Mus musculus Transcription factor 20 (Tcf20)

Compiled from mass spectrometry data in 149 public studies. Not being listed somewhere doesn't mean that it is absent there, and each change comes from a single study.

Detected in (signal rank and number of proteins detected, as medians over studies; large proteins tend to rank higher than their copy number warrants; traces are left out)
cortical neurons (Mus musculus with West Nile virus)  rank 840 of 4800 (1 study)
primary neurons  rank 1700 of 9200 (1 study)
MIN6 cells  rank 1700 of 8300 (1 study)
E0771 cells  rank 1700 of 6000 (1 study)
naive CD4+ T cells  rank 1600 of 4500 (1 study)
cortical neurons  rank 1800 of 5500 (5 studies, 830 to 2600)
inhibitory forebrain neurons  rank 1500 of 3800 (1 study)
embryo head  rank 2200 of 7400 (1 study)
ML-1 cells  rank 2200 of 7000 (1 study)
MH22a cells  rank 2300 of 6300 (1 study)
Th17 cells  rank 2300 of 6000 (1 study)
cerebral microvessels  rank 1500 of 2300 (1 study)
MutuDC cells  rank 2500 of 6400 (1 study)
late 1-cell embryo  rank 2300 of 5200 (2 studies, 1500 to 3000)
late 2-cell embryo  rank 2300 of 5200 (2 studies, 1700 to 2900)
round spermatids  rank 2700 of 7000 (1 study)
cerebral cortex  rank 2700 of 6500 (4 studies, 1700 to 4200)
embryonic fibroblasts  rank 2700 of 6700 (8 studies, middle half 2600 to 3900)
pancreatic cancer cells  rank 2900 of 7100 (1 study)
embryonic stem cells  rank 2700 of 5900 (14 studies, middle half 2400 to 3300)
forebrain excitatory neurons  rank 2400 of 4700 (1 study)
gastruloids  rank 2500 of 5000 (1 study)
activated CD4+ T cells  rank 2600 of 4800 (1 study)
blastocyst  rank 2700 of 5200 (2 studies, 2500 to 2900)
lymph node T cells  rank 3200 of 7000 (1 study)
cortical cultures (Mus musculus with Human alphaherpesvirus 1)  rank 2500 of 4100 (1 study)
Hepa 1-6 cells  rank 3400 of 7800 (1 study)
hippocampus  rank 3200 of 6700 (5 studies, 1300 to 3900)
cortical GFP-negative cells  rank 2800 of 4700 (1 study)
neocortex  rank 2900 of 5100 (1 study)
MII oocytes  rank 3000 of 5200 (2 studies, 2600 to 3300)
Th2 cells  rank 3500 of 7200 (2 studies, 3500 to 3600)
T cells  rank 3400 of 6500 (2 studies, 2100 to 4600)
brain  rank 3900 of 8500 (4 studies, 3400 to 4300)
B cells  rank 3500 of 6800 (2 studies, 2800 to 4200)
hepatoma cells  rank 4000 of 8600 (1 study)
CGR8 cells  rank 3400 of 6000 (1 study)
hippocampal neurons  rank 3900 of 8000 (1 study)
CD4+ T cells  rank 3800 of 7200 (4 studies, 2300 to 4800)
spermatocytes  rank 3800 of 7000 (1 study)
mIMCD3 cells  rank 3400 of 5400 (1 study)
prefrontal cortex  rank 3700 of 6400 (1 study)
kidney  rank 4300 of 8600 (2 studies, 3500 to 5100)
CD8+ T cells  rank 3900 of 6800 (5 studies, 1300 to 4400)
pluripotent stem cells  rank 4000 of 7000 (1 study)
posterior presomitic mesoderm  rank 4100 of 7400 (1 study)
activated splenocytes  rank 3500 of 5000 (1 study)
somites  rank 4300 of 7500 (1 study)
lung adenocarcinoma cells  rank 3700 of 5500 (1 study)
activated B cells  rank 4300 of 7800 (2 studies)
colon epithelial cells  rank 4200 of 7300 (2 studies, 3700 to 4800)
spermatogonia  rank 4200 of 7300 (1 study)
anterior presomitic mesoderm  rank 4300 of 7500 (1 study)
blood progenitor cells  rank 4500 of 8300 (1 study)
NIH-3T3 cells  rank 4100 of 6800 (1 study)
retina  rank 4100 of 6100 (3 studies, 2500 to 4300)
microglia  rank 4200 of 6200 (1 study)
blood myeloid cells  rank 4200 of 6000 (1 study)
colon epithelium (Mus musculus with Citrobacter rodentium)  rank 4300 of 6300 (1 study)
spleen  rank 4700 of 7300 (2 studies, 3500 to 5900)
thalamus  rank 5100 of 8800 (1 study)
liver  rank 4400 of 6600 (3 studies, 4200 to 5200)
thymus  rank 4900 of 7900 (2 studies, 4500 to 5300)
bone marrow-derived macrophages  rank 4900 of 7800 (1 study)
B16-F10 cells  rank 4800 of 7400 (1 study)
fibroblasts  rank 5200 of 7900 (1 study)
lung fibroblasts  rank 4900 of 7100 (1 study)
testis  rank 5800 of 8600 (3 studies, 5600 to 5800)
subcutaneous adipose tissue  rank 6000 of 8700 (1 study)
glomeruli  rank 6400 of 9700 (1 study)

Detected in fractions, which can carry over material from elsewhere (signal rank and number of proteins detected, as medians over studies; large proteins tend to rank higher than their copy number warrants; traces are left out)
forebrain excitatory neurons, nucleus  rank 120 of 2100 (1 study)
embryonic stem cells, mitotic chromosomes  rank 200 of 3100 (1 study)
embryonic fibroblasts, chromatin gradient fraction 2  rank 190 of 1900 (1 study)
brain, pericentric heterochromatin  rank 440 of 2800 (1 study)
embryonic stem cells, chromatin  rank 660 of 3500 (5 studies, 230 to 800)
embryonic stem cells, nucleus  rank 1100 of 4900 (2 studies, 460 to 1700)
pluripotent stem cells, chromatin  rank 1200 of 5600 (1 study)
early differentiated embryonic stem cells, chromatin  rank 1100 of 4200 (1 study)
cerebral cortex, synaptoneurosomes  rank 2000 of 8600 (1 study)

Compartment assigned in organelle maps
nuclear chromatin  E14TG2a cells
chromatin  E14TG2a cells

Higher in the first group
EpCAM+ colonic epithelial cells sorted from distal colon of C57BL/6 mice | wild-type C. rodentium-attached cells (6 dpi) vs uninfected | 1.6-fold (n=3)
EpCAM+ colonic epithelial cells sorted from distal colon of C57BL/6 mice | CRM12 C. rodentium-attached cells (6 dpi) vs uninfected | 1.6-fold (n=3)
mouse E14Tg2a embryonic stem cells | serum/LIF steady state vs 2iL ground state | 1.5-fold (n=3)
mouse E14Tg2a embryonic stem cells | epiblast-like stem cells (72 h) vs 2iL ground state | 1.5-fold (n=3)
mouse E14Tg2a embryonic stem cells | 2iL to serum/LIF for 7 days vs 2iL | 1.6-fold (n=3)
intestinal epithelial cells isolated from the colon of mice | wild-type Citrobacter rodentium infection vs uninfected | 1.4-fold (n=2)
small intestinal crypts of young mice | dietary restriction vs ad libitum feeding | 2.7-fold (n=4)
sorted male germ cells from mouse testis | zygotene vs leptotene spermatocytes | 2.2-fold (n=3)

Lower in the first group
primary B cells from mouse lymph nodes | activated vs naive | 1.5-fold (n=3)
membrane fraction of bone marrow cells from INR leukemic mice co-cultured with bone marrow endothelial cells | Compound 27 Elovl1 inhibitor (7 days) vs vehicle | 2.7-fold (n=3)
brain of C57BL/6J mice | 4 weeks vs 1 week of age | 1.7-fold (n=9)
primary CD4+ T cells from mice transduced with an empty vector | CD3/CD28 activation for 24 h vs non-stimulated, empty vector | 1.5-fold (n=4)
primary CD4+ T cells from mice transduced with an empty vector | CD3/CD28 activation for 48 h vs non-stimulated, empty vector | 1.7-fold (n=4)
cultured early preimplantation embryos of mice | cycloheximide (12 h) vs untreated (12 h) | 2.2-fold (n=2)
mouse embryonic stem cell-derived gastruloids | 48 h vs 0 h | 2.1-fold (n=3)
mouse embryonic stem cell-derived gastruloids | 72 h vs 0 h | 1.7-fold (n=3)
cultured primary mouse mast cells | IgE, IL-4 and IL-33 vs untreated | 1.7-fold (n=4)
primary hepatocytes isolated from liver of adult male C57BL/6NTac mice and 2D-cultured vs liver of adult male C57BL/6NTac mice | 24 h 2D culture of primary hepatocytes vs whole liver | quantified only in Liver (n=8)

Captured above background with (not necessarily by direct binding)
anti-HA pull-downs from mouse B3 pre-B cells | HA-IKZF1 wild-type pull-down vs control cells pull-down | 160-fold (n=3)
BioID streptavidin pull-downs from cultured mouse cortical neurons | MECP2 BioID pull-down vs luciferase BioID control | 7.6-fold (n=3)
anti-GFP pull-downs from nuclear extracts of mouse E14 embryonic stem cells | Mta2-GFP pull-down vs untagged control pull-down | quantified only in Mta2 bait (n=3, technical repeats)
streptavidin pull-downs of nuclear lysates from mouse embryonic stem cells expressing BASU-tagged constructs | TAF3 reader-BASU pull-down vs nuclear BASU alone | 2.1-fold (n=4)
mitotic lysate pellet of metaphase-arrested mouse E14Tg2a embryonic stem cells | flow-sorted mitotic chromosomes vs mitotic lysate pellet | 8.5-fold (n=3)
control-antibody and anti-ESRRB chromatin immunoprecipitates from crosslinked mouse E14 embryonic stem cells | anti-ESRRB IP vs control antibody IP, asynchronous cells | quantified only in Asyn ESRRB IP (n=3)
EU-RNA click-chemistry pull-downs from mouse embryonic stem cells | EU-labelled vs no-EU control, 6 h of NANOG degradation | 2.7-fold (n=3)
anti-mAID pull-downs from nuclear extracts of mouse embryonic stem cells with endogenous BRD2-mAID-V5 | BRD2 (anti-mAID) pull-down vs IgG control | 1300-fold (n=3)
streptavidin pull-downs from mouse gastruloids expressing a p300 proximity-labelling fusion | biotin-labelled p300 proximity pull-down vs no-biotin control | quantified only in Plus biotin (n=3)
anti-PROX1 and control IgG chromatin pull-downs from crosslinked nuclear extracts of liver of adult C57BL/6N mice | PROX1 pull-down vs control IgG | 2.8-fold (n=4)
streptavidin pull-downs from nuclear lysates of mouse TNG-A embryonic stem cells lacking Zbtb2 and Zbtb25, with BirA | Zbtb2-AVI pull-down vs no-bait control pull-down | quantified only in Zbtb2-AVI (n=3)
anti-KLF5 and control IgG immunoprecipitations from mouse trophoblast stem cells | KLF5 antibody pull-down vs IgG control | 13-fold (n=3)

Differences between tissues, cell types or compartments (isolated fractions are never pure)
Mus musculus brain | pericentric heterochromatin vs whole nuclei, brain | 20-fold higher (n=3)
Mus musculus | kidney vs brain | 1.5-fold lower (n=2)
Mus musculus | liver vs brain | 1.6-fold lower (n=2)
Mus musculus T-cell blasts | TIS vs parental cell lysate | 8-fold higher (n=3)
Mus musculus T-cell blasts | exosomes vs parental cell lysate | 4-fold higher (n=3)

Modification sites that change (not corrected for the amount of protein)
S1047 phosphorylation (Q9EPQ8): Erk1-knockout, Erk2-null mouse embryonic stem cells expressing analogue-sensitive Erk2 Q103A and inducible cRAF-ErT2 | 4OHT induction of cRAF-ErT2 (2 h) vs non-induced, both with DMSO | 1.4-fold lower (n=3)
S1047 phosphorylation (Q9EPQ8): mouse NIH3T3 cell clones stably expressing human Erk1 | day 3 vs day 1 after plating, Erk1 R84H | 2.6-fold lower (n=3)
S1298 phosphorylation (Q9EPQ8): cortex of 4-6 week-old mice | TrkC D240A;D242A knock-in vs wild type | 1.3-fold higher (n=4)
S1298 phosphorylation (Q9EPQ8): cultured hippocampal neurons from mouse embryos (DIV21) | high KCl (56 mM, 5 min) vs low KCl (5.6 mM, 5 min) | 1.8-fold higher (n=4)
S1363 phosphorylation (Q9EPQ8): mouse Ba/F3 pro-B cells expressing JAK2 | EPO vs untreated, wild-type JAK2 | quantified only in WT EPO (n=4)
S1363 phosphorylation (Q9EPQ8): mouse Ba/F3 pro-B cells expressing JAK2 V617F | MEK inhibitor vs DMSO | quantified only in DMSO (n=4)
S1363 phosphorylation (Q9EPQ8): mouse Ba/F3 cells expressing FLT3-ITD with the insertion in the juxtamembrane domain | quizartinib (24 h) vs untreated | 2.5-fold lower (n=4)
S1363 phosphorylation (Q9EPQ8): ULK1/ULK2 double knockout mouse embryonic fibroblasts | HBSS starvation (1 h) vs fed DMEM, in ULK1-re-expressing cells | 1.7-fold lower (n=5)
S1389 phosphorylation (Q9EPQ8): Erk1-knockout, Erk2-null mouse embryonic stem cells expressing analogue-sensitive Erk2 Q103A and inducible cRAF-ErT2 | 1-NM-PP1 vs DMSO pretreatment, both with 4OHT induction | 1.5-fold lower (n=3)
S1550 phosphorylation (Q9EPQ8): mouse 3T3-L1 adipocytes differentiated in culture | insulin (100 nM, 10 min) vs no insulin, in control cells | 2.4-fold higher (n=6)
S1550 phosphorylation (Q9EPQ8): mouse 3T3-L1 adipocytes differentiated in culture | chronic insulin vs untreated, both insulin-stimulated | 2.5-fold lower (n=4)
S1550 phosphorylation (Q9EPQ8): mouse 3T3-L1 adipocytes differentiated in culture | dexamethasone vs untreated, both insulin-stimulated | 1.7-fold lower (n=4)
S1550 phosphorylation (Q9EPQ8): Erk1-knockout, Erk2-null mouse embryonic stem cells expressing analogue-sensitive Erk2 Q103A and inducible cRAF-ErT2 | 4OHT induction of cRAF-ErT2 (2 h) vs non-induced, both with DMSO | 3.6-fold higher (n=3)
S1819 phosphorylation (Q9EPQ8): hippocampus of adult male C57BL/6N mice | pilocarpine-induced status epilepticus vs mock treatment, both 4 h after, diazepam given to both | 1.6-fold higher (n=4)
S1819 phosphorylation (Q9EPQ8): mouse NMuMG mammary epithelial cells stably expressing the indicated construct | Fgfr2 lacking exon 18 vs full-length Fgfr2 | quantified only in Fgfr2-dE18 (n=4)
S31 phosphorylation (Q9EPQ8): mouse 3T3-L1 adipocytes differentiated in culture | insulin (100 nM, 10 min) vs no insulin, in control cells | 2.3-fold higher (n=6)
S31 phosphorylation (Q9EPQ8): mouse 3T3-L1 adipocytes differentiated in culture | insulin (100 nM, 10 min) vs no insulin, in MPQ-treated cells | 3.6-fold higher (n=4)
S31 phosphorylation (Q9EPQ8): mouse embryonic stem cells grown in SILAC medium | etoposide (0.5 µM, 4 h) vs untreated | 1.8-fold lower (n=2)
S447 and/or S455 phosphorylation (Q9EPQ8): 3T3-L1 adipocytes differentiated in culture from fibroblasts | BCNU and auranofin (2 h) vs untreated, both stimulated with insulin | 2.1-fold higher (n=4)
S518 phosphorylation (Q9EPQ8): hippocampus of adult male C57BL/6N mice | pilocarpine-induced status epilepticus vs mock treatment, both 4 h after, diazepam given to both | 2.5-fold higher (n=4)
S519 phosphorylation (Q9EPQ8): hippocampus of adult male C57BL/6N mice | pilocarpine-induced status epilepticus vs mock treatment, both 24 h after, diazepam given to both | 1.4-fold lower (n=4)
S554 phosphorylation (Q9EPQ8): ULK1/ULK2 double knockout mouse embryonic fibroblasts | HBSS starvation (1 h) vs fed DMEM, in ULK1-re-expressing cells | 1.8-fold higher (n=5)
S567 phosphorylation (Q9EPQ8): mouse embryonic fibroblast lysate immobilized on beads, on-bead in vitro kinase assay | wild-type ULK1 vs kinase-dead ULK1 | 22-fold higher (n=3)
S588 phosphorylation (Q9EPQ8): mouse Ba/F3 pro-B cells expressing JAK2 | JAK2 V617F vs wild-type JAK2, both untreated | 1.7-fold lower (n=4)
S588 phosphorylation (Q9EPQ8): mouse Ba/F3 pro-B cells expressing JAK2 | EPO vs untreated, wild-type JAK2 | 1.7-fold lower (n=4)
S603 phosphorylation (Q9EPQ8): mouse 3T3-L1 adipocytes differentiated in culture | dexamethasone vs untreated, both insulin-stimulated | 1.7-fold lower (n=4)
S603 phosphorylation (Q9EPQ8): mouse embryonic stem cells (E14TG2a) differentiated towards epiblast-like cells | 72 h of epiblast-like cell induction vs untreated | 8.3-fold lower (n=4)
S612 phosphorylation (Q9EPQ8): mouse 3T3-L1 adipocytes differentiated in culture | dexamethasone vs untreated, both insulin-stimulated | 1.7-fold lower (n=4)
S612 phosphorylation (Q9EPQ8): mouse Ba/F3 pro-B cells expressing JAK2 | JAK2 V617F vs wild-type JAK2, both untreated | 2-fold lower (n=4)
S612 phosphorylation (Q9EPQ8): mouse Ba/F3 pro-B cells expressing JAK2 | EPO vs untreated, wild-type JAK2 | 1.6-fold lower (n=4)
S612 phosphorylation (Q9EPQ8): mouse Ba/F3 pro-B cells expressing JAK2 V617F | MEK inhibitor vs DMSO | quantified only in DMSO (n=4)
S612 phosphorylation (Q9EPQ8): mouse NMuMG mammary epithelial cells stably expressing the indicated construct | Fgfr2 lacking exon 18 vs full-length Fgfr2 | 1.5-fold higher (n=4)
S669 phosphorylation (Q9EPQ8): mouse Ba/F3 pro-B cells expressing JAK2 | ruxolitinib and EPO vs EPO alone, wild-type JAK2 | 1.7-fold higher (n=4)
S669 phosphorylation (Q9EPQ8): mouse Ba/F3 pro-B cells expressing JAK2 V617F | Ybx1 shRNA knockdown vs non-targeting shRNA | 1.5-fold higher (n=4)
S900 phosphorylation (Q9EPQ8): ULK1/ULK2 double knockout mouse embryonic fibroblasts | HBSS starvation (1 h) vs fed DMEM, in ULK1-re-expressing cells | 1.6-fold lower (n=5)
S900 phosphorylation (Q9EPQ8): mouse embryonic stem cells grown in SILAC medium | etoposide (0.5 µM, 4 h) vs untreated | 2-fold lower (n=2)
S994 phosphorylation (Q9EPQ8): mouse Ba/F3 pro-B cells expressing JAK2 | ruxolitinib and EPO vs EPO alone, wild-type JAK2 | 1.6-fold higher (n=4)
S994 phosphorylation (Q9EPQ8): mouse NIH3T3 cell clones stably expressing human Erk1 | day 3 vs day 1 after plating, Erk1 R84H | 2.8-fold lower (n=3)
S994 phosphorylation (Q9EPQ8): mouse NMuMG mammary epithelial cells stably expressing the indicated construct | Fgfr2 lacking exon 18 overexpression vs GFP | 1.7-fold higher (n=4)
T1699 phosphorylation (Q9EPQ8): mouse Ba/F3 pro-B cells expressing JAK2 | JAK2 V617F vs wild-type JAK2, both untreated | quantified only in V617F untreated (n=4)
T1699 phosphorylation (Q9EPQ8): quiescent primary lung fibroblasts from mice, grown to confluence in culture | 450 mOsm/l medium vs 350 mOsm/l control, both at 37 °C | 1.3-fold lower (n=2)
T1792 phosphorylation (Q9EPQ8): ULK1/ULK2 double knockout mouse embryonic fibroblasts | HBSS starvation (1 h) vs fed DMEM, in ULK1-re-expressing cells | 1.6-fold higher (n=5)
T1792 phosphorylation (Q9EPQ8): hippocampus of adult male C57BL/6N mice | pilocarpine-induced status epilepticus vs mock treatment, both 4 h after, diazepam given to both | 1.4-fold lower (n=4)
T1792 phosphorylation (Q9EPQ8): mouse NIH3T3 cell clones stably expressing human Erk1 | day 3 vs day 1 after plating, Erk1 R84H | 6-fold higher (n=3)
T602 phosphorylation (Q9EPQ8): mouse Ba/F3 pro-B cells expressing JAK2 | ruxolitinib and EPO vs EPO alone, wild-type JAK2 | 2.3-fold higher (n=4)